IGHV4-30-2, Immunoglobulin heavy variable 4-30-2 in Homo sapiens

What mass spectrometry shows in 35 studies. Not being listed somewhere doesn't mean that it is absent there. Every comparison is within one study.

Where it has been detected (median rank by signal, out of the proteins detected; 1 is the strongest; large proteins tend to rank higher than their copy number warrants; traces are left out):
• tear fluid — #300 of 3000 (3 studies, 260 to 1300)
• blood serum — #170 of 460 (7 studies, 120 to 300)
• blood plasma — #170 of 450 (16 studies, middle half 130 to 210)
• aqueous humor — #380 of 700 (3 studies, 230 to 510)
• melanoma — #4800 of 7300 (1 study)

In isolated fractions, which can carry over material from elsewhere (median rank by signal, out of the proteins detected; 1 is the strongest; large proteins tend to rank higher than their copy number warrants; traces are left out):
• cerebrospinal fluid, bead-enriched fraction — #350 of 1500 (1 study)
• blood plasma, depleted of abundant proteins — #680 of 3500 (2 studies, 300 to 1100)

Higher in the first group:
• reconditioning with whole blood vs decellularized, in tissue-engineered human veins: 2.2× (n=15)

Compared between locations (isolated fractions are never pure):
• extracellular vesicles vs neat plasma, in Homo sapiens blood plasma: quantified only in plasma EVs (n=2, technical repeats)